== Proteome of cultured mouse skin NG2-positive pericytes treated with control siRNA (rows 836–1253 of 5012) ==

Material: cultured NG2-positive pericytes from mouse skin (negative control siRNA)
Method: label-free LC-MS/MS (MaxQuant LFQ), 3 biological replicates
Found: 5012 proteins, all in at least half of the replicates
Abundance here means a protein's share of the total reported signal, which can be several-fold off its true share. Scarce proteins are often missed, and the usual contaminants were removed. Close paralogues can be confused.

Ctsz: 0.018%; Bax: 0.018%; Vasp: 0.018%; Lamb1: 0.018%; Ap1b1: 0.018%; Tmod3: 0.018%; Nono: 0.018%; Fth1: 0.018%; Prkar1a: 0.018%; Eif4e: 0.018%; Pla2g4a: 0.018%; Lonp1: 0.018%; Ruvbl2: 0.018%; Psma3: 0.018%; Rangap1: 0.018%; Eif1ax: 0.018%; Ctsh: 0.018%; Mat2a: 0.018%; Wnk1: 0.018%; Hook3: 0.018%; Ube2v1: 0.018%; Ecpas: 0.018%; Cat: 0.018%; Psmd14: 0.018%; Sar1b: 0.018%; Fkbp9: 0.018%; Ipo4: 0.018%.
Cntrl: 0.017%; Loxl3: 0.017%; Sf3b3: 0.017%; Cse1l: 0.017%; Gorasp2: 0.017%; Bag3: 0.017%; Aacs: 0.017%; Cox6b1: 0.017%; Lrrfip1: 0.017%; Tomm70: 0.017%; Gmppb: 0.017%; Trap1: 0.017%; Eif4g2: 0.017%; Sar1a: 0.017%; Lims1: 0.017%; Dnm1l: 0.017%; Carhsp1: 0.017%; Igf2bp2: 0.017%; Ap3d1: 0.017%; Wee2: 0.017%; Dbnl: 0.017%; Gpd2: 0.017%; Col4a1: 0.017%; Pfas: 0.017%; H1-4: 0.017%; Adsl: 0.017%; Ddt: 0.017%.
Hsd17b4: 0.017%; Mlec: 0.017%; Hmox1: 0.017%; Ckap5: 0.017%; Faf2: 0.017%; Uqcrc2: 0.017%; Ndufs1: 0.017%; Tnc: 0.017%; Hnrnpa0: 0.017%; Rrm1: 0.017%; Rpl30: 0.017%; Sdf2: 0.017%; Glb1: 0.017%; Cavin2: 0.017%; Cycs: 0.017%; Ufm1: 0.017%; Sacm1l: 0.017%; Dynll1: 0.016%; Ap3b1: 0.016%; Sgpl1: 0.016%; Fabp4: 0.016%; Vps26a: 0.016%; Cox5a: 0.016%; Eif1: 0.016%; Nsun2: 0.016%; Bcat1: 0.016%; Ahcyl1: 0.016%.
Dnajc3: 0.016%; Prkg1: 0.016%; Ccn2: 0.016%; Uba6: 0.016%; Stt3a: 0.016%; Prrc1: 0.016%; Taldo1: 0.016%; Hspa1b/Hspa1a: 0.016%; Rras: 0.016%; Decr1: 0.016%; Pon3: 0.016%; Atp5f1c: 0.016%; Pdha1: 0.016%; Psmd5: 0.016%; H2az2/H2az1: 0.016%; Rpl28: 0.016%; Srsf1: 0.016%; Dazap1: 0.016%; Pgrmc1: 0.016%; Ctsl: 0.016%; Cnpy2: 0.016%; Nes: 0.016%; Crip2: 0.016%; Cops5: 0.016%; Apeh: 0.016%; Cbr3: 0.016%; Chordc1: 0.016%.
Sf3b1: 0.016%; Luzp1: 0.016%; Ppp1r12a: 0.016%; Sec11a: 0.016%; Plaa: 0.016%; Cyp20a1: 0.016%; Khsrp: 0.016%; Septin8: 0.016%; Ppp2r2a: 0.016%; Efhd2: 0.016%; Mthfd1l: 0.016%; Slc3a2: 0.016%; Psma4: 0.016%; Serpine1: 0.016%; Naa15: 0.015%; Tns3: 0.015%; Erp29: 0.015%; Uchl1: 0.015%; Nploc4: 0.015%; S100a13: 0.015%; Metap1: 0.015%; Psmb5: 0.015%; Arhgef1: 0.015%; Hm13: 0.015%; Bin1: 0.015%; Atp1b3: 0.015%; Cpne3: 0.015%.
Psmd4: 0.015%; Acadl: 0.015%; Srsf3: 0.015%; Acaa2: 0.015%; Sec61a1: 0.015%; Srp54: 0.015%; Ddx17: 0.015%; Ranbp2: 0.015%; Acadvl: 0.015%; Farsb: 0.015%; Tln2: 0.015%; Pitpnb: 0.015%; Hip1r: 0.015%; Bpnt1: 0.015%; Gpx7: 0.015%; Iars2: 0.015%; Ppme1: 0.015%; Mov10: 0.015%; Abcf1: 0.015%; Myo1d: 0.015%; Fer: 0.015%; Ptpn23: 0.015%; Hmga1: 0.015%; Marcks: 0.015%; Eif5: 0.015%; Naga: 0.015%; Strn3: 0.015%.
Gnpnat1: 0.015%; Sh3glb1: 0.015%; Uap1: 0.015%; Ssr1: 0.014%; Adss2: 0.014%; Smarca4: 0.014%; Grhpr: 0.014%; Swap70: 0.014%; Clint1: 0.014%; Arl1: 0.014%; Cbx3: 0.014%; Elavl1: 0.014%; Usp4: 0.014%; Plcd1: 0.014%; Txndc17: 0.014%; Eif3k: 0.014%; Galnt2: 0.014%; Dpysl3: 0.014%; Nup155: 0.014%; Acaca: 0.014%; Cygb: 0.014%; Dglucy: 0.014%; Slc44a2: 0.014%; Nudc: 0.014%; Ddx19a: 0.014%; Gstm1: 0.014%; Aldh3a2: 0.014%.
Pofut1: 0.014%; Dock7: 0.014%; Stim1: 0.014%; Flot2: 0.014%; Scp2: 0.014%; Nop58: 0.014%; Uba2: 0.014%; Pml: 0.014%; Rps26: 0.014%; Peak1: 0.014%; Vcam1: 0.014%; Snx1: 0.014%; Atxn2l: 0.014%; Tjp1: 0.014%; Nedd8: 0.014%; Stxbp1: 0.014%; Fech: 0.014%; Fkbp3: 0.014%; Tm9sf2: 0.014%; Nup98: 0.014%; Csnk2a2: 0.014%; Tmpo: 0.014%; Grpel1: 0.014%; Cbr1: 0.013%; Krt19: 0.013%; Akr1b8: 0.013%; Mogs: 0.013%.
Sh3gl1: 0.013%; Col4a2: 0.013%; Pygl: 0.013%; Adh5: 0.013%; Psmd8: 0.013%; RTRAF: 0.013%; Washc2: 0.013%; Galk1: 0.013%; Dlg1: 0.013%; Hectd1: 0.013%; Stk24: 0.013%; Arl6ip5: 0.013%; Fkbp7: 0.013%; Erap1: 0.013%; Prkar2a: 0.013%; Gbp7: 0.013%; Plin3: 0.013%; Adpgk: 0.013%; Nap1l4: 0.013%; Oasl1: 0.013%; Soat1: 0.013%; Eif6: 0.013%; Fkbp4: 0.013%; Golga3: 0.013%; Eif3j1/Eif3j2: 0.013%; Abcf2: 0.013%; Oas1a: 0.013%.
Sgta: 0.013%; Farp1: 0.013%; Rad23b: 0.013%; Pcolce: 0.013%; Pura: 0.013%; Acbd3: 0.013%; Eif2a: 0.013%; Slc25a12: 0.013%; Pcyox1: 0.013%; Snrpd3: 0.013%; Nrdc: 0.013%; Snx7: 0.013%; Usp47: 0.013%; Cdv3: 0.013%; Cox6a1: 0.013%; Copz1: 0.013%; Crtap: 0.013%; Pcbp2: 0.013%; Acsl4: 0.013%; Sri: 0.013%; Zmpste24: 0.013%; Ap2a1: 0.013%; Fbn1: 0.013%; Pgm3: 0.013%; Hpcal1: 0.013%; Ppid: 0.013%; Eif4a2: 0.013%.
Arfgef2: 0.013%; Egfr: 0.013%; Ehd4: 0.013%; Naalad2: 0.013%; Naa25: 0.012%; Ptgr1: 0.012%; Lmcd1: 0.012%; Prpf19: 0.012%; Rgs3: 0.012%; Top2b: 0.012%; Atp6v1e1: 0.012%; Ube2k: 0.012%; Cul3: 0.012%; Gulp1: 0.012%; Cdk4: 0.012%; Pon2: 0.012%; Anp32b: 0.012%; Mcfd2: 0.012%; Atp6v0d1: 0.012%; Spcs2: 0.012%; Lnpep: 0.012%; Igfbp7: 0.012%; Sec23b: 0.012%; Fubp1: 0.012%; Aprt: 0.012%; Ykt6: 0.012%; Oxct1: 0.012%.
Apex1: 0.012%; Aldh1l2: 0.012%; Maoa: 0.012%; Hnrnpll: 0.012%; Rpl13a: 0.012%; Surf4: 0.012%; Txn2: 0.012%; Flot1: 0.012%; Chd4: 0.012%; Pdcd6: 0.012%; Col5a1: 0.012%; Scpep1: 0.012%; Sucla2: 0.012%; Vps4b: 0.012%; Ascc3: 0.012%; Sugt1: 0.012%; Prps1: 0.012%; Col6a1: 0.012%; Cdh2: 0.012%; Ppp1cb: 0.012%; Tes: 0.012%; Arap2: 0.012%; Phldb2: 0.012%; Uap1l1: 0.012%; Rpl35a: 0.012%; Gfus: 0.012%; Cab39: 0.012%.
Atp5pb: 0.012%; Cd44: 0.012%; Tmx3: 0.012%; Atp6v1h: 0.012%; Spr: 0.012%; Fxr1: 0.012%; Degs1: 0.012%; Ncln: 0.012%; Nqo2: 0.012%; Get3: 0.012%; Rab3gap1: 0.012%; Myg1: 0.012%; Psmb8: 0.011%; Timp1: 0.011%; Epb41l3: 0.011%; Tap2: 0.011%; Acp1: 0.011%; Rap1gds1: 0.011%; Sae1: 0.011%; Rheb: 0.011%; Abi1: 0.011%; Rap1b: 0.011%; Dnajb4: 0.011%; Metap2: 0.011%; Emc1: 0.011%; Clip2: 0.011%; Agps: 0.011%.
Rbbp4: 0.011%; Ece1: 0.011%; Ppp1r7: 0.011%; Pdgfrb: 0.011%; Pin1: 0.011%; Exoc4: 0.011%; Idh3g: 0.011%; Gna11: 0.011%; Tomm40: 0.011%; Hnrnph2: 0.011%; Col3a1: 0.011%; Crk: 0.011%; Dtx3l: 0.011%; Sdhb: 0.011%; Rpl37a: 0.011%; Des: 0.011%; Anxa11: 0.011%; Ubap2l: 0.011%; Pgrmc2: 0.011%; Cops3: 0.011%; Ndufv1: 0.011%; Thop1: 0.011%; Osbp: 0.011%; Hmox2: 0.011%; Skp1: 0.011%; Cdc42bpb: 0.011%; Igf2bp3: 0.011%.
Gla: 0.011%; Ak4: 0.011%; Hsdl2: 0.011%; Col5a2: 0.011%; Pycr2: 0.011%; Nrbp1: 0.011%; Mfge8: 0.011%; Larp1: 0.011%; Kpna3: 0.011%; Rps29: 0.011%; Acin1: 0.011%; Oxsr1: 0.011%; Svil: 0.011%; Atp5mg: 0.011%; Lamtor1: 0.01%; Tia1: 0.01%; Puf60: 0.01%; Akt1: 0.01%; Cd63: 0.01%; Map1s: 0.01%; Vamp3: 0.01%; Gnai3: 0.01%; Csnk2b: 0.01%; Ube2d2/Ube2d3/Ube2d1/…: 0.01%; Tm9sf4: 0.01%; Ap1m1: 0.01%; Bsg: 0.01%.
Nmt1: 0.01%; Srprb: 0.01%; Nup93: 0.01%; Nisch: 0.01%; Pdcl3: 0.01%; Ralb: 0.01%; Ilf2: 0.01%; Snap23: 0.01%; Ptk7: 0.01%; Cyb5r1: 0.01%; Psmb6: 0.01%; Atp6v0c: 0.01%; Dock11: 0.01%.